Oryza sativa Os03g0194900 – Cytochrome b561 and DOMON domain-containing protein

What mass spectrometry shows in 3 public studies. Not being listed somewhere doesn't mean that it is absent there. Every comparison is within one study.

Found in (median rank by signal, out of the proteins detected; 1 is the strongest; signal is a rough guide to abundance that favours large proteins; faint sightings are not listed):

leaf; rank 3400 of 7700 (2 studies, 2800 to 3900)

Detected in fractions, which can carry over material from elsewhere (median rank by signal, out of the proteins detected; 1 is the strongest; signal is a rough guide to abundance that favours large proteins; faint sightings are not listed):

shoot, extracellular vesicles (Oryza sativa with Rhizoctonia solani); rank 920 of 3300 (1 study)
shoot, extracellular vesicles; rank 1100 of 3900 (1 study)